RHTO_00950 – Protein of carbohydrate kinase, FGGY type family, Rhodotorula toruloides

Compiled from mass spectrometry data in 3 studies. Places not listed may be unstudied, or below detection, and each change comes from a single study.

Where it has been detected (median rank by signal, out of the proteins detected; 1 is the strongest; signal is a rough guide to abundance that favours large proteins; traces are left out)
- cultured cells: #890 of 2800 (3 studies, 190 to 1000)

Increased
- Rhodotorula toruloides CBS 14 cells grown in batch bioreactor cultures under nitrogen limitation; xylose vs glucose as sole carbon source: 7.2-fold (n=3)
- Rhodotorula toruloides CCT 7815 cells grown in batch bioreactors in chemically defined mineral medium; xylose vs glucose as carbon source, exponential phase: 14-fold (n=2)

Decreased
- Rhodotorula toruloides cells grown on xylose in batch bioreactors; 120 h stationary phase vs 48 h exponential phase: 2.2-fold (n=3)
- Rhodotorula toruloides cells grown on xylose in batch bioreactors; 168 h late stationary phase vs 48 h exponential phase: 2.6-fold (n=3)